GSP2 (GTP-binding nuclear protein GSP2/CNR2) in Saccharomyces cerevisiae

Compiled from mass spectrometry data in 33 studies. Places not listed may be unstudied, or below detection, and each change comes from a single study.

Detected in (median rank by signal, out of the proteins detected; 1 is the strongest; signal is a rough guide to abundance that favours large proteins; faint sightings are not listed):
  meiotic cells	no. 270 of 2600 (1 study)
  cultured cells	no. 390 of 3400 (29 studies, middle half 180 to 1100)

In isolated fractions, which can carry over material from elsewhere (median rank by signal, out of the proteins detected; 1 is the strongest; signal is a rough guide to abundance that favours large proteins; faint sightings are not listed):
  cultured cells, insoluble fraction	no. 130 of 3300 (1 study)
  cultured cells, chromatin	no. 260 of 4000 (1 study)
  cultured cells, soluble fraction	no. 270 of 2700 (1 study)
  cultured cells, vacuoles	no. 360 of 2000 (1 study)

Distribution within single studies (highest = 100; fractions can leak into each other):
  fractions of cultured cells: 30 kDa filter retentate 100, 50 kDa filter retentate 49

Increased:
  nitrogen limitation (C/N 30) vs carbon limitation [Saccharomyces cerevisiae chemostat cultures at dilution rate 0.2 per hour]: 1.8-fold (n=2)
  nitrogen limitation (C/N 50) vs carbon limitation [Saccharomyces cerevisiae chemostat cultures at dilution rate 0.2 per hour]: 2.6-fold (n=2)
  nitrogen limitation (C/N 115) vs carbon limitation [Saccharomyces cerevisiae chemostat cultures at dilution rate 0.2 per hour]: 3.3-fold (n=2)
  NatA knockout vs wild type, both grown on glycerol [BY4741 yeast cells]: 1.6-fold (n=3)
  ups1Δ vs wild type [Saccharomyces cerevisiae cells grown in synthetic complete glucose medium]: 2.5-fold (n=4)
  desiccated and rehydrated soluble fraction vs total lysate [clarified lysate of Saccharomyces cerevisiae BY4742 cells from log-phase culture]: 2.1-fold (n=3)

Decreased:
  2 h recovery vs YPE growth, wild type [Saccharomyces cerevisiae cells]: 2.3-fold (n=3)
  spe1 deletion vs wild type, both under 6 h nitrogen starvation [Saccharomyces cerevisiae BY4741 yeast cells]: 4.6-fold (n=4)